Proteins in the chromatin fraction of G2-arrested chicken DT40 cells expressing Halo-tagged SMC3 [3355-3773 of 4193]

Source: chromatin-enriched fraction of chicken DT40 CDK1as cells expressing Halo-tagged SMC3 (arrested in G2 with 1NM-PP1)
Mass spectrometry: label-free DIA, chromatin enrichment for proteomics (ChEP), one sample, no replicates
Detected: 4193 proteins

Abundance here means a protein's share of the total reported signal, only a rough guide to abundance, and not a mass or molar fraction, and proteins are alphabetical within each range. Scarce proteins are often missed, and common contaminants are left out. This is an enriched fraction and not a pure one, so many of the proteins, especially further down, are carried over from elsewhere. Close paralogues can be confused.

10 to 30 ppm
A0A8V0WZG3 (DH domain-containing protein)
A0A8V0WZV8 (Abhydrolase domain containing 16A, phospholipase)
A0A8V0X2Z8 (SERTA domain-containing protein)
A0A8V0X3C9 (Uncharacterized protein)
A0A8V0X675 (Uncharacterized protein)
A0A8V0X7A0 (Phostensin/Taperin PP1-binding domain-containing protein)
A0A8V0XNL9 (RING-type domain-containing protein)
A0A8V0XW03 (t-SNARE coiled-coil homology domain-containing protein)
A0A8V0Y0A2 (SH3KBP1 binding protein 1)
A0A8V0Z8C1 (CH033)
A0A8V0ZB43 (Proteasome assembly chaperone 3)
A0A8V0ZS95 (Peptidyl-prolyl cis-trans isomerase)
A0A8V0ZV72 (Methionine--tRNA ligase N-terminal domain-containing protein)
A0A8V1A7L4 (Uncharacterized protein)
AAGAB (Alpha- and gamma-adaptin binding protein)
ABCD3 (ATP binding cassette subfamily D member 3)
ABHD12B (AB hydrolase-1 domain-containing protein)
ABITRAM (Protein Abitram)
ABR (Active breakpoint cluster region-related protein)
ACAD11 (Acyl-CoA dehydrogenase family member 11)
ACADL (Long-chain specific acyl-CoA dehydrogenase, mitochondrial)
ACBD3 (Acyl-CoA binding domain containing 3)
ACOT8 (palmitoyl-CoA hydrolase)
ACP5 (Acid phosphatase 5, tartrate resistant)
ADAL (Adenosine deaminase like)
ADAT2 (tRNA-specific adenosine deaminase 2)
ADNP2 (ADNP homeobox 2)
AFF2 (AF4/FMR2 family member 2)
AKIRIN2 (Akirin-2)
ALG2 (Alpha-1,3/1,6-mannosyltransferase ALG2)
AMMECR1 (AMMECR nuclear protein 1)
ANKMY2 (Ankyrin repeat and MYND domain containing 2)
AP1M1 (AP-1 complex subunit mu-1)
APAF1 (Apoptotic protease-activating factor 1)
APTX (Aprataxin)
ARL3 (ADP-ribosylation factor-like protein 3)
ARMC8 (Armadillo repeat-containing protein 8)
ARPC1B (Actin related protein 2/3 complex subunit 1B)
ASTE1 (Asteroid homolog 1)
ATE1 (Arginyl-tRNA--protein transferase 1)
ATG12 (Ubiquitin-like protein ATG12)
ATG7 (Ubiquitin-like modifier-activating enzyme ATG7)
ATL2 (Atlastin GTPase 2)
ATN1 (Atrophin 1)
ATP5E (ATP5E synthase)
ATP6V1C1 (V-type proton ATPase subunit C)
ATP6V1E1 (ATPase H+ transporting V1 subunit E1)
BAG1 (BCL2 associated athano 1)
BCAT1 (Branched-chain-amino-acid aminotransferase)
BCL9 (BCL9 transcription coactivator)
BRPF3 (Bromodomain and PHD finger containing 3)
BTBD1 (BTB domain containing 1)
C15ORF40 (Uncharacterized protein)
C16orf87 (C16orf87 homolog)
C19orf60 (Required for excision 1-B domain containing)
C26H6ORF125 (Mitochondrial nucleoid factor 1)
CAAP1 (Caspase activity and apoptosis inhibitor 1)
CAPN7 (Calpain 7)
CAPNS2 (Lysophosphatidylcholine acyltransferase 2)
CARNMT1 (Carnosine N-methyltransferase)
CASC4 (Protein GOLM2)
CBWD1 (COBW domain containing 1)
CCDC61 (Centrosomal protein CCDC61)
CDC34 (Cell division cycle 34, ubiqiutin conjugating enzyme)
CDT1 (Chromatin licensing and DNA replication factor 1)
CEP120 (Centrosomal protein 120)
CEP20 (Centrosomal protein 20)
CEP295 (ALMS motif domain-containing protein)
CEP350 (Centrosomal protein 350)
CEP57 (Centrosomal protein 57)
CEP85 (Centrosomal protein 85)
CFAP44 (Cilia and flagella associated protein 44)
CHMP2A (Charged multivesicular body protein 2a)
CHURC1 (Protein Churchill)
CISD2 (CDGSH iron-sulfur domain-containing protein 2)
CMC1 (COX assembly mitochondrial protein)
CNN3 (Calponin)
CNOT9 (CCR4-NOT transcription complex subunit 9)
COMMD1 (COMM domain-containing protein 1)
COMMD3 (COMM domain-containing protein 3)
CRTC1 (CREB regulated transcription coactivator 1)
CRYM (Ketimine reductase mu-crystallin)
CYB5R2 (NADH-cytochrome b5 reductase)
CYB5R4 (Cytochrome b5 reductase 4)
CYRIA (CYFIP-related Rac1 interactor A)
DCAF5 (DDB1 and CUL4 associated factor 5)
DCTN4 (Dynactin subunit 4)
DCTN5 (Dynactin subunit 5)
DCUN1D1 (DCN1-like protein 1)
DENR (Density-regulated protein)
DHCR24 (24-dehydrocholesterol reductase)
DIAPH2 (Diaphanous related formin 2)
DLG3 (Discs large MAGUK scaffold protein 3)
DNAJA3 (DnaJ heat shock protein family (Hsp40) member A3)
DNAJC3 (DnaJ homolog subfamily C member 3)
DNMBP (Dynamin-binding protein)
DPF3 (Zinc finger protein DPF3)
DPH5 (diphthine methyl ester synthase)
DPY30 (Dpy-30, histone methyltransferase complex regulatory subunit)
DUSP19 (protein-tyrosine-phosphatase)
DUSP3 (Dual specificity protein phosphatase)
DZIP1 (DAZ interacting zinc finger protein 1)
EIF3L (Eukaryotic translation initiation factor 3 subunit L)
ELP4 (Elongator complex protein 4)
EMC7 (ER membrane protein complex subunit 7)
EPS15L1 (Epidermal growth factor receptor substrate 15-like 1)
ERCC8 (ERCC excision repair 8, CSA ubiquitin ligase complex subunit)
ERGIC1 (Endoplasmic reticulum-Golgi intermediate compartment protein)
EXD3 (Exonuclease 3'-5' domain containing 3)
EXOC1 (Exocyst complex component 1)
EXOC2 (Exocyst complex component 2)
EXOC7 (Exocyst complex component 7)
F13A1 (Coagulation factor XIII A chain)
FAAH2 (Amidase domain-containing protein)
FAAP100 (Fanconi anemia core complex associated protein 100)
FAM135A (Family with sequence similarity 135 member A)
FAM175B (Family with sequence similarity 175 member B)
FAM91A1 (Family with sequence similarity 91 member A1)
FANCB (Fanconi anemia complementation group B)
FBXL12 (F-box and leucine rich repeat protein 12)
FKBP8 (peptidylprolyl isomerase)
FMR1 (FMRP translational regulator 1)
FOXJ3 (Forkhead box J2)
FPGS (tetrahydrofolate synthase)
FRMD8 (FERM domain-containing protein 8)
FTO (Alpha-ketoglutarate-dependent dioxygenase FTO)
FTSJ1 (Ribosomal RNA methyltransferase FtsJ domain-containing protein)
FZR1 (Fizzy/cell division cycle 20 related 1)
GALNT12 (Polypeptide N-acetylgalactosaminyltransferase)
GATD3A (Glutamine amidotransferase like class 1 domain containing 3A)
GFM1 (Elongation factor G, mitochondrial)
GINS3 (DNA replication complex GINS protein PSF3)
GLCCI1 (Glucocorticoid induced 1)
GMDS (GDP-mannose 4,6-dehydratase)
GNAO1 (Guanine nucleotide-binding protein G(o) subunit alpha)
GORASP2 (Golgi reassembly stacking protein 2)
GRPEL1 (GrpE protein homolog)
GRSF1 (G-rich RNA sequence binding factor 1)
GSTM2 (Glutathione S-transferase 2)
GTF2H3 (General transcription factor IIH subunit 3)
GTF3C2 (General transcription factor IIIC subunit 2)
HAUS3 (HAUS augmin like complex subunit 3)
HDAC8 (Histone deacetylase 8)
HERC1 (HECT and RLD domain containing E3 ubiquitin protein ligase family member 1)
HERPUD1 (Homocysteine inducible ER protein with ubiquitin like domain 1)
HKDC1 (hexokinase)
HM13 (Histocompatibility minor 13)
HPRT1 (Hypoxanthine-guanine phosphoribosyltransferase)
HTATIP2 (Oxidoreductase HTATIP2)
HYCC1 (Hyccin)
Id1 (DNA-binding protein inhibitor ID-4)
IFT140 (Intraflagellar transport 140)
IGF2BP2 (Insulin like growth factor 2 mRNA binding protein 2)
ING4 (Inhibitor of growth protein 4)
INO80D (INO80 complex subunit D)
IPO4 (Importin N-terminal domain-containing protein)
IPO8 (Importin 8)
ITGB1BP3 (Integrin beta 1 binding protein 3)
IVNS1ABP (Influenza virus NS1A binding protein)
KDM7A (Lysine demethylase 7A)
KDM8 (Lysine demethylase 8)
KIAA1522 (NHS like 3)
KIF21B (Kinesin family member 21B)
KLHL14 (Kelch-like protein 14)
KLHL6 (Kelch like family member 6)
KMT2E (Lysine methyltransferase 2E (inactive))
KRT75L2 (IF rod domain-containing protein)
L3HYPDH (trans-L-3-hydroxyproline dehydratase)
LAP3 (Cytosol aminopeptidase)
LCMT2 (tRNA wybutosine-synthesizing protein 4)
LMO4 (LIM domain only 4)
LOC100859468 (SLAIN motif-containing protein-like)
LOC101748630 (C2H2-type domain-containing protein)
LOC101749352 (Maestro heat like repeat family member 1)
LOC101751955 (Putative nuclease HARBI1)
LOC107051391 (Fission, mitochondrial 1)
LOC107051449 (Beta-arrestin-1)
LOC107051565 (Limb and CNS expressed 1 like)
LOC107054982 (Zinc finger MIZ-type containing 2)
LOC107056275 (F-box domain-containing protein)
LOC121108481 (Spindle and kinetochore-associated protein 1)
LOC374195 (DNA helicase)
LOC416530 (Uncharacterized protein)
LOC418170 (Aldo-keto reductase family 1 member B1)
LOC420294 (Ubiquitin carboxyl-terminal hydrolase CYLD)
LOC420992 (U1-type domain-containing protein)
LOC422151 (Fibronectin type-III domain-containing protein)
LOC424111 (Shugoshin C-terminal domain-containing protein)
LOC425607 (procollagen galactosyltransferase)
LOC431092 (EEF1A lysine methyltransferase 4)
LOC769000 (Mothers against decapentaplegic homolog)
LPIN1 (phosphatidate phosphatase)
LRCH3 (Calponin-homology (CH) domain-containing protein)
LRIF1 (Ligand dependent nuclear receptor interacting factor 1)
LRRC14 (Leucine-rich repeat-containing protein 14)
LRRC45 (Leucine-rich repeat-containing protein 45)
LRRCC1 (Leucine rich repeat and coiled-coil centrosomal protein 1)
LRRFIP2 (Leucine-rich repeat flightless-interacting protein 2)
LRRK2 (non-specific serine/threonine protein kinase)
LSM1 (U6 snRNA-associated Sm-like protein LSm1)
LSM11 (LSM11, U7 small nuclear RNA associated)
LSM3 (LSM3 homolog, U6 small nuclear RNA and mRNA degradation associated)
LSM7 (LSM7 homolog, U6 small nuclear RNA and mRNA degradation associated)
LTA4H (Leukotriene A4 hydrolase)
MANF (Mesencephalic astrocyte derived neurotrophic factor)
MAPK8 (Stress-activated protein kinase JNK)
MAPK9 (Mitogen-activated protein kinase 9)
MATK (Tyrosine-protein kinase)
MECR (Enoyl-[acyl-carrier-protein] reductase, mitochondrial)
MED12L (Mediator complex subunit 12L)
MED13L (Mediator of RNA polymerase II transcription subunit 13)
MED29 (Mediator of RNA polymerase II transcription subunit 29)
MED31 (Mediator of RNA polymerase II transcription subunit 31)
mesd (LRP chaperone MESD)
METTL23 (Methyltransferase like 23)
MGAT2 (Alpha-1,6-mannosyl-glycoprotein 2-beta-N-acetylglucosaminyltransferase)
MIB1 (RING-type E3 ubiquitin transferase)
MIS12 (Protein MIS12 homolog)
MLEC (Malectin)
MRM1 (rRNA methyltransferase 1, mitochondrial)
MRPL10 (Large ribosomal subunit protein uL10m)
MRPL18 (Mitochondrial ribosomal protein L18)
MRPL2 (Large ribosomal subunit protein uL2)
MRPL28 (Large ribosomal subunit protein bL28m)
MRPL39 (Mitochondrial ribosomal protein L39)
MRPL43 (Large ribosomal subunit protein mL43)
MRPL45 (Large ribosomal subunit protein mL45)
MRPS34 (Mitochondrial ribosomal protein S34)
MRPS35 (Mitochondrial ribosomal protein S35)
MTMR12 (Myotubularin-related protein 12)
MTPAP (Mitochondrial poly(A) polymerase)
MTX2 (Metaxin 2)
MYO1C (Myosin IC)
MYO5A (Unconventional myosin-Va)
MZT2B (Uncharacterized protein)
NAPRT (Nicotinate phosphoribosyltransferase)
NCLN (Nicalin)
NCOA1 (Nuclear receptor coactivator)
NDUFS3 (NADH dehydrogenase [ubiquinone] iron-sulfur protein 3, mitochondrial)
NFKB2 (Nuclear factor kappa B subunit 2)
NFXL1 (Nuclear transcription factor, X-box binding like 1)
NHLRC2 (NHL repeat-containing protein 2)
NKIRAS2 (NF-kappa-B inhibitor-interacting Ras-like protein 2)
NLRP1L (Caspase recruitment domain-containing protein 8)
NMNAT1 (Retinol binding protein 7)
NMRAL1 (NmrA-like family domain-containing protein 1)
NMT1 (Glycylpeptide N-tetradecanoyltransferase)
NR2C2 (Nuclear receptor subfamily 2 group C member 2)
NSMCE2 (E3 SUMO-protein ligase NSE2)
NUDT4 (diphosphoinositol-polyphosphate diphosphatase)
ODR4 (Protein odr-4 homolog)
OSBP (Oxysterol-binding protein)
OSBPL11 (Oxysterol-binding protein)
PANK4 (4'-phosphopantetheine phosphatase)
PATZ1 (POZ/BTB and AT hook containing zinc finger 1)
PBXIP1 (PBX homeobox interacting protein 1)
PCASP1 (MALT1 paracaspase)
PDCD7 (Programmed cell death 7)
PDE3B (Phosphodiesterase)
PDE6D (Phosphodiesterase 6D)
PFKFB2 (6-phosphofructo-2-kinase/fructose-2,6-bisphosphatase 2)
PGRMC1 (Membrane-associated progesterone receptor component 1)
PHC1 (Polyhomeotic homolog 1)
PHKA1 (Phosphorylase b kinase regulatory subunit)
PIAS2 (Protein inhibitor of activated STAT 2)
PIK3CG (phosphatidylinositol-4,5-bisphosphate 3-kinase)
PIK3R4 (non-specific serine/threonine protein kinase)
PLIN2 (Perilipin)
PMPCB (Mitochondrial-processing peptidase subunit beta)
POC1B (POC1 centriolar protein homolog B)
POLR2L (DNA-directed RNA polymerases I, II, and III subunit RPABC5)
PPM1F (Protein phosphatase, Mg2+/Mn2+ dependent 1F)
PPP1R13B (SH3 domain-containing protein)
PPP1R36 (Zinc finger and BTB domain containing 1)
PPRC1 (PPARG related coactivator 1)
PRDM10 (PR domain zinc finger protein 10)
PRKCI (Protein kinase C)
PRMT3 (Protein arginine methyltransferase 3)
PROSER1 (Proline and serine rich 1)
PRRC1 (Protein PRRC1)
PSMG2 (Proteasome assembly chaperone 2)
PTGR1 (Prostaglandin reductase 1)
PTGR2 (Prostaglandin reductase 2)
PTPA (Serine/threonine-protein phosphatase 2A activator)
PTRH2 (peptidyl-tRNA hydrolase)
PURA (Purine rich element binding protein A)
R3HDM2 (R3H domain containing 2)
RAB21 (Ras-related protein Rab-21)
RAB35 (RAB35, member RAS onco family)
RAB5B (Ras-related protein Rab-5B)
RABGGTB (Geranylgeranyl transferase type-2 subunit beta)
RABL3 (Rab-like protein 3)
RAF1 (RAF proto-oncogene serine/threonine-protein kinase)
RBM41 (RNA binding motif protein 41)
RBM48 (RNA-binding protein 48)
RBMS1 (RNA binding motif single stranded interacting protein 1)
RCHY1 (Ring finger and CHY zinc finger domain containing 1)
RELB (Transcription factor RelB homolog)
RFWD2 (COP1 E3 ubiquitin ligase)
RFX5 (Regulatory factor X5)
RFXAP (Regulatory factor X associated protein)
RGS10 (Regulator of G protein signaling 10)
RHOG (Ras homolog family member G)
RIOK3 (Serine/threonine-protein kinase RIO3)
RLIM (RING-type E3 ubiquitin transferase)
RMDN1 (Regulator of microtubule dynamics protein 1)
RNF7 (Ring finger protein 7)
RPA3 (Replication protein A 14 kDa subunit)
RPGR (Retinitis pigmentosa GTPase regulator)
RSG1 (Ciliogenesis and planar polarity effector 2)
RTKN (Rhotekin)
RUFY3 (RUN and FYVE domain containing 3)
RWDD1 (RWD domain containing 1)
SAMM50 (SAMM50 sorting and assembly machinery component)
SARAF (Store-operated calcium entry-associated regulatory factor)
SBNO2 (Strawberry notch homolog 2)
SCD (stearoyl-CoA 9-desaturase)
SCFD1 (Sec1 family domain containing 1)
SCMH1 (Scm polycomb group protein homolog 1)
SCRIB (Scribble planar cell polarity protein)
SCRN3 (Secernin 3)
SELENOF (Selenoprotein F)
SERHL (Serine hydrolase-like (pseudo)
SETD3 (Actin-histidine N-methyltransferase)
SETD7 (Histone-lysine N-methyltransferase SETD7)
SGK3 (Serum/glucocorticoid regulated kinase family, member 3)
SHOC2 (Leucine-rich repeat protein SHOC-2)
SHPRH (SNF2 histone linker PHD RING helicase)
SIRT6 (protein acetyllysine N-acetyltransferase)
SLBP (Stem-loop binding protein)
SLC13A3 (Solute carrier family 13 member 3)
SLC38A10 (Solute carrier family 38 member 10)
SNRNP35 (U11/U12 small nuclear ribonucleoprotein 35 kDa protein)
SNRNP48 (Small nuclear ribonucleoprotein U11/U12 subunit 48)
SNX9 (Sorting nexin)
SP4 (Sp4 transcription factor)
SPAG9 (Sperm associated antigen 9)
SPATA20 (Spermatogenesis associated 20)
SPG21 (Maspardin)
SPOCK2 (SPARC (osteonectin), cwcv and kazal like domains proteoglycan 2)
SRF (Serum response factor)
SRGAP3 (SLIT-ROBO Rho GTPase activating protein 3)
STAMBPL1 (STAM binding protein like 1)
STAT6 (Signal transducer and activator of transcription)
STAU1 (Staufen double-stranded RNA binding protein 1)
STRADA (STE20-related kinase adapter protein alpha)
SUCLG2 (Succinate--CoA ligase)
SUPV3L1 (ATP-dependent RNA helicase SUPV3L1, mitochondrial)
SYNDIG1 (Synapse differentiation-inducing gene protein 1)
TAB2 (TGF-beta activated kinase 1 (MAP3K7) binding protein 2)
TAF7 (TATA-box binding protein associated factor 7)
TAF8 (Transcription initiation factor TFIID subunit 8)
TANGO2 (Transport and golgi organization 2 homolog)
TATDN1 (Deoxyribonuclease TATDN1)
TBK1 (TANK binding kinase 1)
TCF3 (Transcription factor E2-alpha)
TCF4 (Transcription factor 4)
TENM3 (Teneurin transmembrane protein 3)
TFRC (Transferrin receptor protein 1)
TGFBR2 (TGF-beta receptor type-2)
THAP12 (THAP domain containing 12)
THBS1 (Thrombospondin 1)
THBS4 (Thrombospondin 4)
TLE1 (TLE family member 1, transcriptional corepressor)
TLN2 (Talin 2)
TMX4 (Thioredoxin related transmembrane protein 4)
TNKS (Poly [ADP-ribose] polymerase)
TOMM70 (Translocase of outer mitochondrial membrane 70)
TPRKB (TP53RK binding protein)
TPTE (Phosphatidylinositol-3,4,5-trisphosphate 3-phosphatase)
TRDMT1 (tRNA aspartic acid methyltransferase 1)
TRERF1 (Transcriptional regulating factor 1)
TRIM39.2 (Tripartite motif containing 39.2)
TRIP11 (Thyroid hormone receptor interactor 11)
TRMT11 (tRNA (guanine(10)-N(2))-methyltransferase TRMT11)
TSC2 (TSC complex subunit 2)
TSNAX (Translin-associated protein X)
TSSC1 (Tumor suppressing subtransferable candidate 1)
TTC30B (Tetratricopeptide repeat protein 30)
TWNK (Twinkle mtDNA helicase)
TXNDC9 (Thioredoxin domain-containing protein 9)
UBAP2L2 (Ubiquitin associated protein 2 like 2)
UBASH3B (Ubiquitin associated and SH3 domain containing B)
UBE2H (E2 ubiquitin-conjugating enzyme)
UBN1 (Ubinuclein 1)
UBOX5 (U-box domain containing 5)
UPF2 (UPF2 regulator of nonsense mediated mRNA decay)
USP22 (Ubiquitin carboxyl-terminal hydrolase)
USP33 (Ubiquitin carboxyl-terminal hydrolase)
VAPA (Vesicle-associated membrane protein-associated protein A)
VAV2 (Vav guanine nucleotide exchange factor 2)
VHL (VHL disease)
VKORC1 (vitamin-K-epoxide reductase (warfarin-sensitive))
VPS13B (Vacuolar protein sorting 13 homolog B)
VPS18 (Vacuolar protein sorting-associated protein 18 homolog)
VPS41 (Vacuolar protein sorting-associated protein 41 homolog)
VPS51 (Vacuolar protein sorting-associated protein 51 homolog)
WDFY1 (WD repeat and FYVE domain containing 1)
WDR81 (WD repeat domain 81)
WHSC1L1 (Nuclear receptor binding SET domain protein 3)
XBP1 (X-box-binding protein 1)
XPNPEP1 (X-prolyl aminopeptidase 1)
YKT6 (YKT6 v-SNARE homolog (S. cerevisiae))
YQAJDC (YqaJ viral recombinase domain-containing protein)
YRDC (Threonylcarbamoyl-AMP synthase)
YTHDF2 (YTH domain-containing family protein)
ZC3H4 (Zinc finger CCCH-type containing 4)
ZCRB1 (Zinc finger CCHC-type and RNA-binding motif-containing protein 1)
ZFAND6 (AN1-type zinc finger protein 6)
ZFP36L2 (mRNA decay activator protein ZFP36)
ZMAT5 (Zinc finger matrin-type 5)
ZNF302 (Zinc finger protein 302)
ZNF330 (Zinc finger protein 330)
ZNF593 (Zinc finger protein 593)
ZNF639 (Zinc finger protein 639)
ZNF646 (C2H2-type domain-containing protein)
ZNF767 (Zinc finger family member 767)
ZWILCH (Protein zwilch)
ZYX (Zyxin)